## Mus musculus Gnptg – N-acetylglucosamine-1-phosphotransferase subunit gamma [Q6S5C2]

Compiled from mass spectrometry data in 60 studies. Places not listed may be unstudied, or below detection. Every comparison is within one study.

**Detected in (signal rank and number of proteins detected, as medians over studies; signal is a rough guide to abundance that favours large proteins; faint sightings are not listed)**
- tear fluid [no. 490 of 1300 (2 studies, 360 to 620)]
- ascites [no. 600 of 1500 (2 studies, 460 to 740)]
- blood plasma [no. 510 of 960 (7 studies, 270 to 1000)]
- cerebrospinal fluid [no. 770 of 1900 (3 studies, 740 to 790)]
- pancreatic islets [no. 1500 of 7200 (4 studies, 1200 to 1800)]
- pancreatic beta cells [no. 930 of 2700 (2 studies, 360 to 1500)]
- blood serum [no. 560 of 950 (2 studies, 460 to 660)]
- MIN6 cells [no. 1600 of 5600 (2 studies, 1400 to 1900)]
- saliva [no. 1300 of 2700 (1 study)]
- bone marrow inflammatory monocytes [no. 3200 of 6700 (1 study)]
- BV-2 cells [no. 3700 of 8100 (1 study)]
- astrocytes [no. 3300 of 6200 (1 study)]
- spinal cord stem cell cultures [no. 3700 of 7700 (1 study)]
- pancreas [no. 3700 of 7900 (1 study)]
- liver-recruited macrophages [no. 2900 of 4600 (1 study)]
- Neuro-2a cells [no. 3900 of 7200 (2 studies, 3800 to 4100)]
- immortalized bone marrow-derived macrophages [no. 3400 of 5100 (1 study)]
- pancreatic cancer cells [no. 4000 of 7100 (1 study)]
- mast cells [no. 4000 of 6600 (1 study)]
- colon epithelium (Mus musculus with Citrobacter rodentium) [no. 4000 of 6300 (1 study)]
- cortex [no. 4100 of 6700 (1 study)]
- hematopoietic progenitor cells [no. 4200 of 6600 (1 study)]
- embryonic fibroblasts [no. 4800 of 8300 (2 studies, 4400 to 5200)]
- hippocampus [no. 4400 of 6800 (1 study)]
- IMG microglial cells [no. 4700 of 7700 (2 studies, 4000 to 5500)]
- bone marrow-derived macrophages [no. 4800 of 7800 (1 study)]
- cytotoxic T cells [no. 4500 of 6600 (1 study)]
- CD8+ T cells [no. 4800 of 7300 (2 studies, 4400 to 5100)]
- spinal cord macrophages [no. 5200 of 8400 (1 study)]
- gonadal white adipocytes [no. 5300 of 7600 (1 study)]

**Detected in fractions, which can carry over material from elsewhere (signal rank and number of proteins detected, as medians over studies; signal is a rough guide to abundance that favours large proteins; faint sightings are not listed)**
- MIN6 cells, extracellular vesicles [no. 150 of 1100 (1 study)]
- reprogrammed hepatocytes, culture medium [no. 200 of 1700 (1 study)]
- 8661 pancreatic cancer cells, culture medium [no. 710 of 2600 (1 study)]
- gonadal white adipocytes, culture medium [no. 1300 of 6900 (1 study)]

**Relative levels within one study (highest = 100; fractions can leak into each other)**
- BV-2 cells 100, microglia 12, cultured microglia 11
- fractions of 4T1 cells: motile vesicles 100, 2800 g pellet 33, blebbisomes 24, small extracellular vesicles 15, down to large extracellular vesicles 13

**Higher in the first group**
- anti-IgM + IL-4 (40 h) vs naive [B cells purified from lymph nodes of adult C57BL/6 mice]: quantified only in IgM + IL-4 (n=3)
- CD3/CD28 activation for 48 h vs non-stimulated, empty vector [primary CD4+ T cells from mice transduced with an empty vector]: 1.9x (n=4)
- CD3/CD28 stimulation for 48 h vs not stimulated, Foxk1 knockout [CD8+ T cells from wild-type mice]: 3.7x (n=4)
- CYLD-deficient vs wild-type, day 3 of reprogramming [mouse embryonic fibroblasts and early iPSC colonies during reprogramming with Yamanaka factors]: 1.9x (n=3)
- CYLD-deficient vs wild-type, day 4 of reprogramming [mouse embryonic fibroblasts and early iPSC colonies during reprogramming with Yamanaka factors]: 1.8x (n=3)
- IL-4 and IL-33 vs untreated [cultured primary mouse mast cells]: 1.5x (n=4)
- beta-cell Vps41 knockout vs floxed control [pancreatic islets of female mice]: 1.8x (n=3)
- zygotene vs leptotene spermatocytes [sorted male germ cells from mouse testis]: 2.1x (n=3)

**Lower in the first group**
- trametinib plus nintedanib (3 days) vs untreated [secreted proteins in concentrated culture supernatant of mouse 9091 pancreatic cancer cells]: 3x (n=3)
- trametinib plus nintedanib (7 days) vs untreated [secreted proteins in concentrated culture supernatant of mouse 9091 pancreatic cancer cells]: 1.8x (n=3)
- Myc knockout vs control [splenic follicular B cells from mice, sorted and activated in culture with anti-IgM and IL-4 for 24 h]: 3.3x (n=3)
- rapamycin vs no rapamycin, both with anti-IgM + anti-CD40 + IL-4 [primary B cells from mouse lymph nodes, activated in culture]: 3.3x (n=3)
- 4 weeks vs 1 week of age [brain of C57BL/6J mice]: 1.9x (n=9)
- medium from Atg7 knockout adipocytes vs medium from wild type adipocytes, both on high-fat diet [medium conditioned for 24 h by gonadal white adipose tissue adipocytes from high-fat-diet-fed mice]: 2x (n=4)
- LPS (12 h) vs untreated [immortalised bone marrow-derived macrophages (iBMDM) from mice, control sgRNA]: 1.8x (n=4)
- BB94 vs DMSO [conditioned medium of cultured pancreatic cancer cells derived from KPCP mouse tumors]: 1.6x (n=3)

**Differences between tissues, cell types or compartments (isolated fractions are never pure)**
- MoVes vs small EVs [extracellular vesicles from mouse 4T1 breast cancer cells]: 7.6x higher (n=3)
- MoVes vs large EVs [extracellular vesicles from mouse 4T1 breast cancer cells]: 6.5x higher (n=3)